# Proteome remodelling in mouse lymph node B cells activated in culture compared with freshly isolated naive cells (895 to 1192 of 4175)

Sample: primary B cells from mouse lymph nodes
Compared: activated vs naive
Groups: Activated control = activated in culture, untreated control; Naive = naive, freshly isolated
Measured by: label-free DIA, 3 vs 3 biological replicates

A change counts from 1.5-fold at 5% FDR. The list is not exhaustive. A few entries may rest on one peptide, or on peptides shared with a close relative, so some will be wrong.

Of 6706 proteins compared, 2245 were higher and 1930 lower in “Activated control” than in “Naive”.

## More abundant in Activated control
Tomm22 (Mitochondrial import receptor subunit TOM22 homolog); 5.6x
Ercc6 (DNA excision repair protein ERCC-6); 5.6x
Cdc123 (Translation initiation factor eIF2 assembly protein); 5.5x
Lonp2 (Lon protease homolog 2, peroxisomal); 5.5x
Ddx28 (Probable ATP-dependent RNA helicase DDX28); 5.5x
Pno1 (RNA-binding protein PNO1); 5.5x
Uck2 (Uridine-cytidine kinase 2); 5.5x
Coa5 (Cytochrome c oxidase assembly factor 5); 5.5x
Mtmr4 (Phosphatidylinositol-3,5-bisphosphate 3-phosphatase MTMR4); 5.5x
Cmss1 (Protein CMSS1); 5.5x
Lyar (Cell growth-regulating nucleolar protein); 5.5x
Hdlbp (Vigilin); 5.5x
Rpl27a (Large ribosomal subunit protein uL15); 5.4x
E2f4 (Transcription factor E2F4); 5.4x
Txndc9 (Thioredoxin domain-containing protein 9); 5.4x
Rabgap1l (Rab GTPase-activating protein 1-like); 5.4x
Rpl35 (Large ribosomal subunit protein uL29); 5.4x
Topbp1 (DNA topoisomerase 2-binding protein 1); 5.3x
Fasn (Fatty acid synthase); 5.3x
Polr3h (DNA-directed RNA polymerase III subunit RPC8); 5.3x
Znf598 (E3 ubiquitin-protein ligase ZNF598); 5.3x
Fem1aa (Protein fem-1 homolog A-A); 5.3x
Bola2 (BolA-like protein 2); 5.3x
Icam1 (Intercellular adhesion molecule 1); 5.3x
Prrc2b (Protein PRRC2B); 5.3x
Aamp (J3Angio-associated migratory protein); 5.2x
Nfat5 (Nuclear factor of activated T-cells 5); 5.2x
Prkci (Protein kinase C iota type); 5.2x
Anapc10 (Anaphase-promoting complex subunit 10); 5.2x
Polr1c (DNA-directed RNA polymerases I and III subunit RPAC1); 5.2x
Gspt2 (Eukaryotic peptide chain release factor GTP-binding subunit ERF3B); 5.2x
Eif4ebp2 (Eukaryotic translation initiation factor 4E-binding protein 2); 5.2x
Ccdc97 (Coiled-coil domain-containing protein 97); 5.1x
Mdn1 (A2Midasin); 5.1x
Mrpl40 (Large ribosomal subunit protein mL40); 5.1x
Mvd (Diphosphomevalonate decarboxylase); 5.1x
Msto1 (Protein misato homolog 1); 5.1x
Zfp36l1 (mRNA decay activator protein ZFP36L1); 5.1x
Rps2 (Small ribosomal subunit protein uS5); 5.1x
Cln5 (Bis(monoacylglycero)phosphate synthase CLN5); 5.1x
Timm13 (Mitochondrial import inner membrane translocase subunit Tim13); 5.1x
Alkbh2 (DNA oxidative demethylase ALKBH2); 5x
Gnl3 (Guanine nucleotide-binding protein-like 3); 5x
Prag1 (Inactive tyrosine-protein kinase PRAG1); 5x
Q8VCE4 (Uncharacterized protein C9orf40 homolog); 5x
Morf4l2 (Mortality factor 4-like protein 2); 5x
Tspyl1 (Testis-specific Y-encoded-like protein 1); 5x
Arpp19 (cAMP-regulated phosphoprotein 19); 5x
Il2rg (Cytokine receptor common subunit gamma); 5x
Slc1a5 (Neutral amino acid transporter B(0)); 5x
Tigar (Fructose-2,6-bisphosphatase TIGAR); 5x
Mrfap1 (MORF4 family-associated protein 1); 5x
Nkapd1 (E9NKAP domain containing 1); 5x
Bzw2 (eIF5-mimic protein 1); 5x
Slc17a5 (Sialin); 4.9x
Mcm7 (DNA replication licensing factor MCM7); 4.9x
Gphn (Gephyrin); 4.9x
Polr3d (DNA-directed RNA polymerase III subunit RPC4); 4.9x
Lsm11 (U7 snRNA-associated Sm-like protein LSm11); 4.9x
Ipo4 (Importin-4); 4.9x
Jmjd6 (Bifunctional arginine demethylase and lysyl-hydroxylase JMJD6); 4.9x
Rps20 (Small ribosomal subunit protein uS10); 4.9x
Acot7 (Cytosolic acyl coenzyme A thioester hydrolase); 4.8x
Ccnh (Cyclin-H); 4.8x
Slc31a1 (High affinity copper uptake protein 1); 4.8x
Nufip2 (FMR1-interacting protein NUFIP2); 4.8x
Dhrsx (Polyprenol dehydrogenase); 4.8x
Larp1 (La-related protein 1); 4.8x
Zfand5 (AN1-type zinc finger protein 5); 4.8x
Ezh2 (Histone-lysine N-methyltransferase EZH2); 4.8x
Gaa (Lysosomal alpha-glucosidase); 4.8x
Imp4 (U3 small nucleolar ribonucleoprotein protein IMP4); 4.7x
Calm1/Calm2/Calm3 (Calmodulin-1); 4.7x
Slc7a1 (High affinity cationic amino acid transporter 1); 4.7x
Mcm2 (DNA replication licensing factor MCM2); 4.7x
C1qbp (Complement component 1 Q subcomponent-binding protein, mitochondrial); 4.7x
Oxa1l (Mitochondrial inner membrane protein OXA1L); 4.7x
Nolc1 (Nucleolar and coiled-body phosphoprotein 1); 4.7x
Nudc (Nuclear migration protein nudC); 4.7x
Ube2j1 (Ubiquitin-conjugating enzyme E2 J1); 4.7x
Mrpl17 (Large ribosomal subunit protein bL17m); 4.6x
Utp20 (Small subunit processome component 20 homolog); 4.6x
Hspa13 (Heat shock 70 kDa protein 13); 4.6x
Utp25 (U3 small nucleolar RNA-associated protein 25 homolog); 4.6x
Nfx1 (Transcriptional repressor NF-X1); 4.6x
Pdf (Peptide deformylase, mitochondrial); 4.6x
Specc1l (Cytospin-A); 4.6x
Ecd (Protein ecdysoneless homolog); 4.6x
Nop2 (28S rRNA (cytosine-C(5))-methyltransferase); 4.6x
Nob1 (RNA-binding protein NOB1); 4.6x
Zcchc2 (Zinc finger CCHC domain-containing protein 2); 4.6x
Eef1a1 (Elongation factor 1-alpha 1); 4.6x
Sfr1 (Swi5-dependent recombination DNA repair protein 1 homolog); 4.6x
Rabggtb (Geranylgeranyl transferase type-2 subunit beta); 4.5x
Tnpo2 (Transportin-2); 4.5x
Serpinb9 (Leukocyte elastase inhibitor); 4.5x
Gsto1 (Glutathione S-transferase omega-1); 4.5x
Wdr26 (WD repeat-containing protein 26); 4.5x
Rbis (Ribosomal biogenesis factor); 4.5x

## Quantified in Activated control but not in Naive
Serinc1 (Serine incorporator 1); 3/3 replicates
Slc39a14 (Metal cation symporter ZIP14); 3/3 replicates
Rpap2 (Putative RNA polymerase II subunit B1 CTD phosphatase Rpap2); 3/3 replicates
Litaf (Lipopolysaccharide-induced tumor necrosis factor-alpha factor homolog); 3/3 replicates
Stx11 (Syntaxin-11); 3/3 replicates
Med9 (Mediator of RNA polymerase II transcription subunit 9); 3/3 replicates
Uxs1 (UDP-glucuronic acid decarboxylase 1); 3/3 replicates
Trappc6a (Trafficking protein particle complex subunit 6A); 3/3 replicates
Ralb (Ras-related protein Ral-B); 3/3 replicates
Cox14 (Cytochrome c oxidase assembly protein COX14); 3/3 replicates
Clcn6 (H(+)/Cl(-) exchange transporter 6); 3/3 replicates
Gpr143 (G-protein coupled receptor 143); 3/3 replicates
Gpr171 (G-protein coupled receptor 171); 3/3 replicates
Snapc2 (snRNA-activating protein complex subunit 2); 3/3 replicates
Glrx2 (Glutaredoxin-2, mitochondrial); 3/3 replicates
Mcrip2 (MAPK regulated corepressor interacting protein 2); 3/3 replicates
Lcmt2 (tRNA wybutosine-synthesizing protein 4); 3/3 replicates
Gstt3 (Glutathione S-transferase theta-3); 3/3 replicates
Larp1b (F6U5La ribonucleoprotein 1B); 3/3 replicates
Mgme1 (Mitochondrial genome maintenance exonuclease 1); 3/3 replicates
Tmem161a (Transmembrane protein 161A); 3/3 replicates
Parvb (Beta-parvin); 3/3 replicates
Alkbh8 (tRNA (carboxymethyluridine(34)-5-O)-methyltransferase ALKBH8); 3/3 replicates
Leprotl1 (Leptin receptor overlapping transcript-like 1); 3/3 replicates
Itgb3 (Integrin beta-3); 3/3 replicates
Uqcc3 (Ubiquinol-cytochrome-c reductase complex assembly factor 3); 3/3 replicates
Sufu (Suppressor of fused homolog); 3/3 replicates
Col6a2 (Collagen alpha-2(VI) chain); 3/3 replicates
Tmem62 (Transmembrane protein 62); 3/3 replicates
Slc15a3 (Solute carrier family 15 member 3); 3/3 replicates
Rgp1 (RAB6A-GEF complex partner protein 2); 3/3 replicates
Gls2 (Glutaminase liver isoform, mitochondrial); 3/3 replicates
Kctd5 (BTB/POZ domain-containing protein KCTD5); 3/3 replicates
Pdik1l (Serine/threonine-protein kinase PDIK1L); 3/3 replicates
Yod1 (Ubiquitin thioesterase OTU1); 3/3 replicates
Znhit1 (Zinc finger HIT domain-containing protein 1); 3/3 replicates
Rab20 (Ras-related protein Rab-20); 3/3 replicates
Arln (Sarcoplasmic/endoplasmic reticulum calcium ATPase regulator ARLN); 3/3 replicates
Dsn1 (Kinetochore-associated protein DSN1 homolog); 3/3 replicates
Desi2 (Deubiquitinase DESI2); 3/3 replicates
Col1a2 (Collagen alpha-2(I) chain); 3/3 replicates
Cks2 (Cyclin-dependent kinases regulatory subunit 2); 3/3 replicates
COA4 (Cytochrome c oxidase assembly factor 4 homolog, mitochondrial); 3/3 replicates
Qsox2 (Sulfhydryl oxidase 2); 3/3 replicates
Rad51 (DNA repair protein RAD51 homolog 1); 3/3 replicates
Usp32 (Ubiquitin carboxyl-terminal hydrolase 32); 3/3 replicates
Ubxn2a (UBX domain-containing protein 2A); 3/3 replicates
Trmo (tRNA (adenine(37)-N6)-methyltransferase); 3/3 replicates
Mtfp1 (Mitochondrial fission process protein 1); 3/3 replicates
Q91WD4 (UPF0415 protein C7orf25 homolog); 3/3 replicates
Mterf4 (Transcription termination factor 4, mitochondrial); 3/3 replicates
Ccndbp1 (Cyclin-D1-binding protein 1); 3/3 replicates
Slc43a3 (Equilibrative nucleobase transporter 1); 3/3 replicates
Tk1 (Thymidine kinase, cytosolic); 3/3 replicates
Lrrc58 (Leucine-rich repeat-containing protein 58); 3/3 replicates
Nudt1 (Oxidized purine nucleoside triphosphate hydrolase); 3/3 replicates
Ptp4a1 (Protein tyrosine phosphatase type IVA 1); 3/3 replicates
Ccdc88a (Girdin); 3/3 replicates
Slc29a2 (Equilibrative nucleoside transporter 2); 3/3 replicates
E2f3 (Transcription factor E2F3); 3/3 replicates
Slc23a2 (Solute carrier family 23 member 2); 3/3 replicates
Amd2/Amd1 (S-adenosylmethionine decarboxylase proenzyme 2); 3/3 replicates
Mettl4 (N(6)-adenine-specific methyltransferase METTL4); 3/3 replicates
Rangrf (Ran guanine nucleotide release factor); 3/3 replicates
Nudt22 (Uridine diphosphate glucose pyrophosphatase NUDT22); 3/3 replicates
Entpd6 (Ectonucleoside triphosphate diphosphohydrolase 6); 3/3 replicates
Rcbtb2 (RCC1 and BTB domain-containing protein 2); 3/3 replicates
Pex12 (Peroxisome assembly protein 12); 3/3 replicates
Gfi1 (Zinc finger protein Gfi-1); 3/3 replicates
Tpx2 (Targeting protein for Xklp2); 3/3 replicates
Slc25a28 (Mitoferrin-2); 3/3 replicates
Gskip (GSK3B-interacting protein); 3/3 replicates
Ift140 (Intraflagellar transport protein 140 homolog); 3/3 replicates
Il17ra (Interleukin-17 receptor A); 3/3 replicates
Gpatch2 (G patch domain-containing protein 2); 3/3 replicates
Flvcr1 (Choline/ethanolamine transporter FLVCR1); 3/3 replicates
Gpatch3 (G patch domain-containing protein 3); 3/3 replicates
Zwilch (Protein zwilch homolog); 3/3 replicates
Wdr62 (WD repeat-containing protein 62); 3/3 replicates
Zbtb10 (E9Q8Zinc finger and BTB domain containing 10); 3/3 replicates
Cecr2 (Chromatin remodeling regulator CECR2); 3/3 replicates
Ube3d (E3 ubiquitin-protein ligase E3D); 3/3 replicates
Rbm48 (RNA-binding protein 48); 3/3 replicates
Rmi2 (RecQ-mediated genome instability protein 2); 3/3 replicates
Smim15 (Small integral membrane protein 15); 3/3 replicates
Tnfrsf22 (Tumor necrosis factor receptor superfamily member 22); 3/3 replicates
Id3 (DNA-binding protein inhibitor ID-3); 3/3 replicates
Gon7 (EKC/KEOPS complex subunit GON7); 3/3 replicates
B4galt5 (Beta-1,4-galactosyltransferase 5); 3/3 replicates
Pbk (Lymphokine-activated killer T-cell-originated protein kinase); 3/3 replicates
Ckap2 (Cytoskeleton-associated protein 2); 3/3 replicates
Ceacam2 (Cell adhesion molecule CEACAM2); 3/3 replicates
Afm (Afamin); 3/3 replicates
Lamc1 (Laminin subunit gamma-1); 3/3 replicates
Serpina10 (Protein Z-dependent protease inhibitor); 3/3 replicates
Mis12 (Protein MIS12 homolog); 3/3 replicates
Ddhd1 (Phospholipase DDHD1); 3/3 replicates
Ptpro (Receptor-type tyrosine-protein phosphatase O); 3/3 replicates
Kmt5a (N-lysine methyltransferase KMT5A); 3/3 replicates

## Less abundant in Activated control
Tmem63a (Mechanosensitive cation channel TMEM63A); 4.6x
Tfe3 (Transcription factor E3); 4.6x
Cep250 (Centrosome-associated protein CEP250); 4.6x
Akna (Microtubule organization protein AKNA); 4.6x
Stk11 (Serine/threonine-protein kinase STK11); 4.6x
Gmfg (Glia maturation factor gamma); 4.6x
Pitpnm1 (Membrane-associated phosphatidylinositol transfer protein 1); 4.6x
Slc15a4 (Solute carrier family 15 member 4); 4.5x
Tagln3 (Transgelin-3); 4.5x
Gvin1 (Interferon-induced very large GTPase 1); 4.5x
Khnyn (Protein KHNYN); 4.5x
Gbp2 (Guanylate-binding protein 2); 4.5x
Irak3 (Interleukin-1 receptor-associated kinase 3); 4.5x
Slamf1 (Signaling lymphocytic activation molecule); 4.5x
Tmem177 (Transmembrane protein 177); 4.5x
Tfeb (Transcription factor EB); 4.5x
Fbxl20 (F-box/LRR-repeat protein 20); 4.5x
Hectd3 (E3 ubiquitin-protein ligase HECTD3); 4.5x
Syk (Tyrosine-protein kinase SYK); 4.5x
Fhip2a (FHF complex subunit HOOK interacting protein 2A); 4.5x
Uba7 (Ubiquitin-like modifier-activating enzyme 7); 4.5x
Cst3 (Cystatin-C); 4.5x
Wdr7 (WD repeat-containing protein 7); 4.5x
Abcd1 (ATP-binding cassette sub-family D member 1); 4.4x
Rchy1 (RING finger and CHY zinc finger domain-containing protein 1); 4.4x
Rasa3 (Ras GTPase-activating protein 3); 4.4x
Pecam1 (Platelet endothelial cell adhesion molecule); 4.4x
Nqo2 (Ribosyldihydronicotinamide dehydrogenase [quinone]); 4.4x
H1-0 (Histone H1.0); 4.4x
Itga4 (Integrin alpha-4); 4.4x
Thumpd2 (U6 snRNA (guanine-N(2))-methyltransferase THUMPD2); 4.4x
P2ry10 (Putative P2Y purinoceptor 10); 4.4x
Traf5 (TNF receptor-associated factor 5); 4.4x
Setdb2 (Histone-lysine N-methyltransferase SETDB2); 4.4x
Lrrk2 (Leucine-rich repeat serine/threonine-protein kinase 2); 4.4x
Bcl6 (B-cell lymphoma 6 protein homolog); 4.4x
Oxr1 (Oxidation resistance protein 1); 4.4x
Xaf1 (XIAP-associated factor 1); 4.4x
Ly86 (Lymphocyte antigen 86); 4.3x
Apaf1 (Apoptotic protease-activating factor 1); 4.3x
Senp7 (Sentrin-specific protease 7); 4.3x
P01644 (Ig kappa chain V-V region HP R16.7); 4.3x
Ccdc127 (Coiled-coil domain-containing protein 127); 4.3x
St14 (Suppressor of tumorigenicity 14 protein homolog); 4.2x
Oas1a (2'-5'-oligoadenylate synthase 1A); 4.2x
Arhgap26 (Rho GTPase-activating protein 26); 4.2x
Eogt (EGF domain-specific O-linked N-acetylglucosamine transferase); 4.2x
Zfp809 (Zinc finger protein 809); 4.2x
Trabd (TraB domain-containing protein); 4.2x
Rubcn (Run domain Beclin-1-interacting and cysteine-rich domain-containing protein); 4.2x
Pdlim7 (PDZ and LIM domain protein 7); 4.2x
Ganc (Neutral alpha-glucosidase C); 4.2x
Fra10ac1 (Protein FRA10AC1 homolog); 4.2x
Git2 (ARF GTPase-activating protein GIT2); 4.2x
Nemp2 (Nuclear envelope integral membrane protein 2); 4.2x
Ogg1 (N-glycosylase/DNA lyase); 4.2x
Abhd12 (Lysophosphatidylserine lipase ABHD12); 4.2x
Flot1 (Flotillin-1); 4.2x
Ears2 (Nondiscriminating glutamyl-tRNA synthetase EARS2, mitochondrial); 4.2x
Rigi (Antiviral innate immune response receptor RIG-I); 4.2x
Rassf5 (Ras association domain-containing protein 5); 4.1x
Klhl14 (Kelch-like protein 14); 4.1x
Bicral (BRD4-interacting chromatin-remodeling complex-associated protein-like); 4.1x
Usp48 (Ubiquitin carboxyl-terminal hydrolase 48); 4.1x
Stx16 (Syntaxin-16); 4.1x
Pyhin1 (Pyrin and HIN domain-containing protein 1); 4.1x
Mtm1 (Myotubularin); 4.1x
Ablim1 (Actin-binding LIM protein 1); 4.1x
Rabif (Guanine nucleotide exchange factor MSS4); 4.1x
Emsy (BRCA2-interacting transcriptional repressor EMSY); 4.1x
Pxn (Paxillin); 4.1x
Cog6 (Conserved oligomeric Golgi complex subunit 6); 4x
Chkb (Choline/ethanolamine kinase); 4x
Gimap8 (GTPase IMAP family member 8); 4x
Mtmr6 (Phosphatidylinositol-3,5-bisphosphate 3-phosphatase MTMR6); 4x
Rasgrp2 (RAS guanyl-releasing protein 2); 4x
Gbp3 (Guanylate-binding protein 3); 4x
Adap1 (E9ArfGAP with dual PH domains 1); 4x
Igfbp2 (Insulin-like growth factor-binding protein 2); 3.9x
Itprip (Inositol 1,4,5-trisphosphate receptor-interacting protein); 3.9x
Cbx8 (Chromobox protein homolog 8); 3.9x
Cd22 (B-cell receptor CD22); 3.9x
Znf865 (Zinc finger protein 865); 3.9x
Lgmn (Legumain); 3.9x
Rpl37a (Large ribosomal subunit protein eL43); 3.9x
Abi3 (ABI gene family member 3); 3.9x
Tlr9 (Toll-like receptor 9); 3.9x
Pik3r2 (Phosphatidylinositol 3-kinase regulatory subunit beta); 3.9x
Znf32 (Zinc finger protein 32); 3.9x
Sorl1 (Sortilin-related receptor); 3.9x
Man2a1 (Alpha-mannosidase 2); 3.9x
Plbd1 (Phospholipase B-like 1); 3.9x
Ggact (Gamma-glutamylaminecyclotransferase); 3.8x
Depdc5 (GATOR1 complex protein DEPDC5); 3.8x
Asrgl1 (Isoaspartyl peptidase/L-asparaginase); 3.8x
Wdr76 (WD repeat-containing protein 76); 3.8x
Map3k5 (Mitogen-activated protein kinase kinase kinase 5); 3.8x
Uckl1 (Uridine-cytidine kinase-like 1); 3.8x
Psd4 (PH and SEC7 domain-containing protein 4); 3.8x
Dop1b (Protein DOP1B); 3.8x